## PDLIM3 PDZ and LIM domain protein 3 in Gallus gallus

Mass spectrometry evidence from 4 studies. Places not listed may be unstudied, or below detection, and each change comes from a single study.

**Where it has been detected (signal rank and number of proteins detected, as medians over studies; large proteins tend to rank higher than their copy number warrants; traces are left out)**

• breast muscle — #96 of 840 (2 studies, 79 to 110)
• bursa of Fabricius (Gallus gallus with Reticuloendotheliosis virus) — #1100 of 5600 (1 study)

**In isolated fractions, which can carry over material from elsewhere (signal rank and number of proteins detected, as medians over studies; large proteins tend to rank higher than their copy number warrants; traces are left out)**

• pectoralis major muscle, sarcoplasmic reticulum — #280 of 1700 (1 study)